Title: FBL Uncharacterized protein in Cavia porcellus

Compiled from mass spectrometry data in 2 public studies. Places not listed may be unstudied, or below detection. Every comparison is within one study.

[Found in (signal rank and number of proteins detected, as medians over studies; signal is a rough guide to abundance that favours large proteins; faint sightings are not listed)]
• retina	#870 of 6600 (1 study)
• sclera	#1300 of 6100 (1 study)
• choroid	#1800 of 6700 (1 study)

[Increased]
• left ventricle free wall of guinea pig hearts; aortic constriction plus isoproterenol heart failure vs sham control: 1.5× (n=4)